Citric acid cycle intermediates in C57BL/10 mouse gastrocnemius after exhaustive treadmill running versus rest

Healthy adult male C57BL/10 mice either stayed sedentary or ran one treadmill bout in which the speed was raised every minute until exhaustion. They were euthanized immediately afterwards and the gastrocnemius was snap frozen. Lactate and citric acid cycle intermediates were measured by targeted GC-MS.

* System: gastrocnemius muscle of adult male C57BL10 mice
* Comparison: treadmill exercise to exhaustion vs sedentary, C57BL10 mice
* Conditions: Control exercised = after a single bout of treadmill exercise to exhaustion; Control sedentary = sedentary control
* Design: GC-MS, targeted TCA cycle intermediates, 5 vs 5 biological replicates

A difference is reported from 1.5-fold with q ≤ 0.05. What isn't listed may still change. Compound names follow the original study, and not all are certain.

Of 10 compounds compared, 1 was higher and none lower in “Control exercised” than in “Control sedentary”.

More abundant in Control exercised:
metabolite	fold	consistent_replicates	q
Citric acid	2.2x	5/5	0.02

Citrate is higher after running (about 2.2-fold). Citrate is known to accumulate in contracting muscle when acetyl-CoA supply is high, and it can feed back to inhibit phosphofructokinase in glycolysis.